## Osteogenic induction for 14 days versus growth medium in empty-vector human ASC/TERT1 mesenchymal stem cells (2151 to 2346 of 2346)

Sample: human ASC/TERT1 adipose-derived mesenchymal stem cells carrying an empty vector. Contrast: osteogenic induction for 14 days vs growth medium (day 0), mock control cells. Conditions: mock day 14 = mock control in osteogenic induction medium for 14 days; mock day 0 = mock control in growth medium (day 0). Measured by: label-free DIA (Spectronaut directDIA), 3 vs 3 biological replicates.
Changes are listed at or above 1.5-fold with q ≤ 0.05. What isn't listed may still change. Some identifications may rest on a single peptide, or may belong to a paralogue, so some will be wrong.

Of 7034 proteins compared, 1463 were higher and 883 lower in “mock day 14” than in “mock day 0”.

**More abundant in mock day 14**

| Symbol | Protein | Fold | Same direction in |
| --- | --- | --- | --- |
| COMMD5 | COMM domain-containing protein 5 | 1.6× | 3/3 |
| FAS | Tumor necrosis factor receptor superfamily member 6 | 1.6× | 3/3 |
| RXRA | Retinoic acid receptor RXR-alpha | 1.6× | 3/3 |
| TOR1AIP2 | Torsin-1A-interacting protein 2 | 1.6× | 3/3 |
| EHD1 | EH domain-containing protein 1 | 1.6× | 3/3 |
| SLC8B1 | Mitochondrial sodium/calcium exchanger protein | 1.6× | 3/3 |
| CCDC91 | Coiled-coil domain-containing protein 91 | 1.6× | 3/3 |
| UVRAG | UV radiation resistance-associated gene protein | 1.6× | 3/3 |
| STX7 | Syntaxin-7 | 1.6× | 3/3 |
| ANAPC7 | Anaphase-promoting complex subunit 7 | 1.6× | 3/3 |
| ACSL3 | Fatty acid CoA ligase Acsl3 | 1.6× | 3/3 |
| UNC13B | Protein unc-13 homolog B | 1.6× | 3/3 |
| FDFT1 | Squalene synthase | 1.6× | 3/3 |
| MAP2 | Microtubule-associated protein 2 | 1.6× | 3/3 |
| RASA3 | Ras GTPase-activating protein 3 | 1.6× | 3/3 |
| FBXO7 | F-box only protein 7 | 1.6× | 3/3 |
| C1orf21 | Uncharacterized protein C1orf21 | 1.6× | 3/3 |
| TRAPPC1 | Trafficking protein particle complex subunit 1 | 1.6× | 3/3 |
| SPATA20 | Spermatogenesis-associated protein 20 | 1.6× | 3/3 |
| LSS | Lanosterol synthase | 1.6× | 3/3 |
| ARAP1 | Arf-GAP with Rho-GAP domain, ANK repeat and PH domain-containing protein 1 | 1.6× | 3/3 |
| CHMP3 | Charged multivesicular body protein 3 | 1.6× | 3/3 |
| CAT | Catalase | 1.6× | 3/3 |
| ALDH1B1 | Aldehyde dehydrogenase X, mitochondrial | 1.6× | 3/3 |
| ARMC9 | LisH domain-containing protein ARMC9 | 1.6× | 3/3 |
| HMOX1 | Heme oxygenase 1 | 1.6× | 3/3 |
| PPP2R2D | Serine/threonine-protein phosphatase 2A 55 kDa regulatory subunit B delta isoform | 1.6× | 3/3 |
| PRKACB | cAMP-dependent protein kinase catalytic subunit beta | 1.6× | 3/3 |
| GPAT4 | Glycerol-3-phosphate acyltransferase 4 | 1.6× | 3/3 |
| SYDE1 | Rho GTPase-activating protein SYDE1 | 1.6× | 3/3 |
| GORASP1 | Golgi reassembly-stacking protein 1 | 1.6× | 3/3 |
| NPTN | Neuroplastin | 1.6× | 3/3 |
| TMED5 | Transmembrane emp24 domain-containing protein 5 | 1.6× | 3/3 |
| PRKAB2 | 5'-AMP-activated protein kinase subunit beta-2 | 1.6× | 3/3 |
| CMTM3 | CKLF-like MARVEL transmembrane domain-containing protein 3 | 1.6× | 3/3 |
| NDST1 | Bifunctional heparan sulfate N-deacetylase/N-sulfotransferase 1 | 1.6× | 3/3 |
| STK38 | Serine/threonine-protein kinase 38 | 1.6× | 3/3 |
| TMEM128 | Transmembrane protein 128 | 1.6× | 3/3 |
| ERC1 | ELKS/Rab6-interacting/CAST family member 1 | 1.6× | 3/3 |
| ETFB | Electron transfer flavoprotein subunit beta | 1.6× | 3/3 |
| AIDA | Axin interactor, dorsalization-associated protein | 1.6× | 3/3 |
| CSNK2A2 | Casein kinase II subunit alpha' | 1.6× | 3/3 |
| PIP4K2A | Phosphatidylinositol 5-phosphate 4-kinase type-2 alpha | 1.6× | 3/3 |
| ARHGEF11 | Rho guanine nucleotide exchange factor 11 | 1.6× | 3/3 |
| UQCRFS1 | Cytochrome b-c1 complex subunit Rieske, mitochondrial | 1.6× | 3/3 |
| CPQ | Carboxypeptidase Q | 1.6× | 3/3 |
| FAM20B | Glycosaminoglycan xylosylkinase | 1.6× | 3/3 |
| TEF | Thyrotroph embryonic factor | 1.6× | 3/3 |
| ECH1 | Delta(3,5)-Delta(2,4)-dienoyl-CoA isomerase, mitochondrial | 1.6× | 3/3 |
| ADPGK | ADP-dependent glucokinase | 1.6× | 3/3 |
| ACTN1 | Alpha-actinin-1 | 1.6× | 3/3 |
| RB1 | Retinoblastoma-associated protein | 1.6× | 3/3 |
| RAB10 | Ras-related protein Rab-10 | 1.6× | 3/3 |
| TEX2 | Testis-expressed protein 2 | 1.6× | 3/3 |
| STAT3 | Signal transducer and activator of transcription 3 | 1.6× | 3/3 |
| SH3D19 | SH3 domain-containing protein 19 | 1.6× | 3/3 |
| NDUFS2 | NADH dehydrogenase [ubiquinone] iron-sulfur protein 2, mitochondrial | 1.6× | 3/3 |
| ABCC4 | ATP-binding cassette sub-family C member 4 | 1.6× | 3/3 |
| OSTM1 | Osteopetrosis-associated transmembrane protein 1 | 1.6× | 3/3 |
| GNA11 | Guanine nucleotide-binding protein subunit alpha-11 | 1.6× | 3/3 |
| MPST | 3-mercaptopyruvate sulfurtransferase | 1.6× | 3/3 |
| GNPAT | Dihydroxyacetone phosphate acyltransferase | 1.6× | 3/3 |
| RECK | Reversion-inducing cysteine-rich protein with Kazal motifs | 1.6× | 3/3 |
| NUMBL | Numb-like protein | 1.6× | 3/3 |
| GPD1L | Glycerol-3-phosphate dehydrogenase 1-like protein | 1.6× | 3/3 |
| FRMD8 | FERM domain-containing protein 8 | 1.6× | 3/3 |
| DNAJC5 | DnaJ homolog subfamily C member 5 | 1.6× | 3/3 |
| CAPN7 | Calpain-7 | 1.6× | 3/3 |
| DNMT1 | DNA (cytosine-5)-methyltransferase 1 | 1.6× | 3/3 |
| CAVIN1 | Caveolae-associated protein 1 | 1.6× | 3/3 |
| SNF8 | Vacuolar-sorting protein SNF8 | 1.6× | 3/3 |
| BCAR1 | Breast cancer anti-estrogen resistance protein 1 | 1.6× | 3/3 |
| ACTR10 | Actin-related protein 10 | 1.6× | 3/3 |
| BNIP1 | Vesicle transport protein SEC20 | 1.6× | 3/3 |
| CAMK2G | Calcium/calmodulin-dependent protein kinase type II subunit gamma | 1.6× | 3/3 |
| PIGN | GPI ethanolamine phosphate transferase 1 | 1.6× | 3/3 |
| SEPTIN10 | Septin-10 | 1.6× | 3/3 |
| PPIB | Peptidyl-prolyl cis-trans isomerase B | 1.6× | 3/3 |
| SEMA3A | Semaphorin-3A | 1.6× | 2/2 |
| IVD | Isovaleryl-CoA dehydrogenase, mitochondrial | 1.6× | 3/3 |
| DCUN1D3 | DCN1-like protein 3 | 1.6× | 3/3 |
| ARF1 | ADP-ribosylation factor 1 | 1.6× | 3/3 |
| RRAS2 | Ras-related protein R-Ras2 | 1.6× | 3/3 |
| TCEAL2 | Transcription elongation factor A protein-like 2 | 1.6× | 3/3 |
| SLC30A1 | Proton-coupled zinc antiporter SLC30A1 | 1.6× | 3/3 |
| MFN2 | Mitofusin-2 | 1.6× | 3/3 |
| CCNY | Cyclin-Y | 1.6× | 3/3 |
| INTS7 | Integrator complex subunit 7 | 1.6× | 3/3 |
| ESYT2 | Extended synaptotagmin-2 | 1.6× | 3/3 |
| IPO13 | Importin-13 | 1.6× | 3/3 |
| SEPTIN6 | Septin-6 | 1.6× | 3/3 |
| PLGRKT | Plasminogen receptor (KT) | 1.6× | 3/3 |
| ACTG1 | Actin, cytoplasmic 2 | 1.6× | 3/3 |
| EFR3A | Protein EFR3 homolog A | 1.6× | 3/3 |
| COASY | Bifunctional coenzyme A synthase | 1.6× | 3/3 |
| ATP5PO | ATP synthase peripheral stalk subunit OSCP, mitochondrial | 1.6× | 3/3 |
| RIPOR1 | Rho family-interacting cell polarization regulator 1 | 1.6× | 3/3 |
| ATP5PD | ATP synthase peripheral stalk subunit d, mitochondrial | 1.6× | 3/3 |
| SGPL1 | Sphingosine-1-phosphate lyase 1 | 1.6× | 3/3 |
| TUBA4A | Tubulin alpha-4A chain | 1.6× | 3/3 |
| ABCC1 | Multidrug resistance-associated protein 1 | 1.6× | 3/3 |
| SPAG1 | Sperm-associated antigen 1 | 1.6× | 3/3 |
| RAB5B | Ras-related protein Rab-5B | 1.6× | 3/3 |
| ANK2 | Ankyrin-2 | 1.6× | 3/3 |
| CAVIN4 | Caveolae-associated protein 4 | 1.6× | 3/3 |
| MNAT1 | CDK-activating kinase assembly factor MAT1 | 1.6× | 3/3 |
| DOCK5 | Dedicator of cytokinesis protein 5 | 1.6× | 3/3 |
| NAXD | ATP-dependent (S)-NAD(P)H-hydrate dehydratase | 1.6× | 3/3 |
| CTNNB1 | Catenin beta-1 | 1.6× | 3/3 |
| RINT1 | RAD50-interacting protein 1 | 1.6× | 3/3 |
| POLR2M | DNA-directed RNA polymerase II subunit GRINL1A, isoforms 4/5 | 1.6× | 3/3 |
| VPS36 | Vacuolar protein-sorting-associated protein 36 | 1.6× | 3/3 |
| HADHB | Trifunctional enzyme subunit beta, mitochondrial | 1.6× | 3/3 |
| NPC2 | NPC intracellular cholesterol transporter 2 | 1.5× | 3/3 |
| PURA | Transcriptional activator protein Pur-alpha | 1.5× | 3/3 |
| RAB3B | Ras-related protein Rab-3B | 1.5× | 3/3 |
| MYO1C | Unconventional myosin-Ic | 1.5× | 3/3 |
| CTSZ | Cathepsin Z | 1.5× | 3/3 |
| NT5C | 5'(3')-deoxyribonucleotidase, cytosolic type | 1.5× | 3/3 |
| NDUFS8 | NADH dehydrogenase [ubiquinone] iron-sulfur protein 8, mitochondrial | 1.5× | 3/3 |
| ARL8B | ADP-ribosylation factor-like protein 8B | 1.5× | 3/3 |
| CYP51A1 | Lanosterol 14-alpha demethylase | 1.5× | 3/3 |
| ERCC3 | General transcription and DNA repair factor IIH helicase/translocase subunit XPB | 1.5× | 3/3 |
| MOCS2 | Molybdopterin synthase sulfur carrier subunit | 1.5× | 3/3 |
| GNB1 | Guanine nucleotide-binding protein G(I)/G(S)/G(T) subunit beta-1 | 1.5× | 3/3 |
| UFC1 | Ubiquitin-fold modifier-conjugating enzyme 1 | 1.5× | 3/3 |
| PPFIA1 | Liprin-alpha-1 | 1.5× | 3/3 |
| SNX9 | Sorting nexin-9 | 1.5× | 3/3 |
| SPCS3 | Signal peptidase complex subunit 3 | 1.5× | 3/3 |
| PAG1 | Phosphoprotein associated with glycosphingolipid-enriched microdomains 1 | 1.5× | 3/3 |
| NDUFA4 | Cytochrome c oxidase subunit NDUFA4 | 1.5× | 3/3 |
| CAPN2 | Calpain-2 catalytic subunit | 1.5× | 3/3 |
| IQCG | Dynein regulatory complex protein 9 | 1.5× | 3/3 |
| ERP44 | Endoplasmic reticulum resident protein 44 | 1.5× | 3/3 |
| ARMC8 | Armadillo repeat-containing protein 8 | 1.5× | 3/3 |
| GALC | Galactocerebrosidase | 1.5× | 3/3 |
| PON2 | Serum paraoxonase/arylesterase 2 | 1.5× | 3/3 |
| MSRA | Mitochondrial peptide methionine sulfoxide reductase | 1.5× | 3/3 |
| NEK7 | Serine/threonine-protein kinase Nek7 | 1.5× | 3/3 |
| TBC1D10A | TBC1 domain family member 10A | 1.5× | 3/3 |
| FAN1 | Fanconi-associated nuclease 1 | 1.5× | 3/3 |
| SLC25A11 | Mitochondrial 2-oxoglutarate/malate carrier protein | 1.5× | 3/3 |
| CAPNS1 | Calpain small subunit 1 | 1.5× | 3/3 |
| ADH5 | Alcohol dehydrogenase class-3 | 1.5× | 3/3 |
| OSBPL5 | Oxysterol-binding protein-related protein 5 | 1.5× | 3/3 |
| NADK2 | NAD kinase 2, mitochondrial | 1.5× | 3/3 |
| MYO6 | Unconventional myosin-VI | 1.5× | 3/3 |
| CD46 | Membrane cofactor protein | 1.5× | 3/3 |
| FLOT1 | Flotillin-1 | 1.5× | 3/3 |
| TRIP10 | Cdc42-interacting protein 4 | 1.5× | 3/3 |
| MAP3K20 | Mitogen-activated protein kinase kinase kinase 20 | 1.5× | 3/3 |
| MTMR1 | Phosphatidylinositol-3-phosphate phosphatase MTMR1 | 1.5× | 3/3 |
| ELP2 | Elongator complex protein 2 | 1.5× | 3/3 |
| ECHDC1 | Ethylmalonyl-CoA decarboxylase | 1.5× | 3/3 |
| AP2B1 | AP-2 complex subunit beta | 1.5× | 3/3 |
| MAN1B1 | Endoplasmic reticulum mannosyl-oligosaccharide 1,2-alpha-mannosidase | 1.5× | 3/3 |
| MAN1A1 | Mannosyl-oligosaccharide 1,2-alpha-mannosidase IA | 1.5× | 3/3 |
| RASAL2 | Ras GTPase-activating protein nGAP | 1.5× | 3/3 |
| NDUFA5 | NADH dehydrogenase [ubiquinone] 1 alpha subcomplex subunit 5 | 1.5× | 3/3 |
| MAN2B2 | Epididymis-specific alpha-mannosidase | 1.5× | 3/3 |
| GRB10 | Growth factor receptor-bound protein 10 | 1.5× | 3/3 |
| CASTOR1 | Cytosolic arginine sensor for mTORC1 subunit 1 | 1.5× | 3/3 |
| TMED4 | Transmembrane emp24 domain-containing protein 4 | 1.5× | 3/3 |
| CLIC4 | Chloride intracellular channel protein 4 | 1.5× | 3/3 |
| AP2M1 | AP-2 complex subunit mu | 1.5× | 3/3 |
| DPP7 | Dipeptidyl peptidase 2 | 1.5× | 3/3 |
| CTIF | CBP80/20-dependent translation initiation factor | 1.5× | 3/3 |
| NHERF2 | Na(+)/H(+) exchange regulatory cofactor NHE-RF2 | 1.5× | 3/3 |
| EPHB4 | Ephrin type-B receptor 4 | 1.5× | 3/3 |
| AP4B1 | AP-4 complex subunit beta-1 | 1.5× | 3/3 |
| CRABP2 | Cellular retinoic acid-binding protein 2 | 1.5× | 3/3 |
| UGDH | UDP-glucose 6-dehydrogenase | 1.5× | 3/3 |
| HSD17B4 | Peroxisomal multifunctional enzyme type 2 | 1.5× | 3/3 |
| ELMO2 | Engulfment and cell motility protein 2 | 1.5× | 3/3 |
| MMAA | Methylmalonic aciduria type A protein, mitochondrial | 1.5× | 3/3 |
| TANC1 | Protein TANC1 | 1.5× | 3/3 |
| AHNAK | Neuroblast differentiation-associated protein AHNAK | 1.5× | 3/3 |
| RAB6A | Ras-related protein Rab-6A | 1.5× | 3/3 |
| PARVA | Alpha-parvin | 1.5× | 3/3 |
| UBE4B | Ubiquitin conjugation factor E4 B | 1.5× | 3/3 |
| TM9SF3 | Transmembrane 9 superfamily member 3 | 1.5× | 3/3 |
| ARPC4 | Actin-related protein 2/3 complex subunit 4 | 1.5× | 3/3 |
| LRRC59 | Leucine-rich repeat-containing protein 59 | 1.5× | 3/3 |
| ATP6AP2 | Renin receptor | 1.5× | 3/3 |
| UQCRC2 | Cytochrome b-c1 complex subunit 2, mitochondrial | 1.5× | 3/3 |
| CAVIN3 | Caveolae-associated protein 3 | 1.5× | 3/3 |
| HINT2 | Adenosine 5'-monophosphoramidase HINT2 | 1.5× | 3/3 |
| AKAP13 | A-kinase anchor protein 13 | 1.5× | 3/3 |
| UBL7 | Ubiquitin-like protein 7 | 1.5× | 3/3 |
| UQCRH | Cytochrome b-c1 complex subunit 6, mitochondrial | 1.5× | 3/3 |
| NFIC | Nuclear factor 1 C-type | 1.5× | 3/3 |
| HGSNAT | Heparan-alpha-glucosaminide N-acetyltransferase | 1.5× | 3/3 |
| ARHGAP5 | Rho GTPase-activating protein 5 | 1.5× | 3/3 |
| ADO | 2-aminoethanethiol dioxygenase | 1.5× | 3/3 |
| NFIX | Nuclear factor 1 X-type | 1.5× | 3/3 |
| DDX1 | ATP-dependent RNA helicase DDX1 | 1.5× | 3/3 |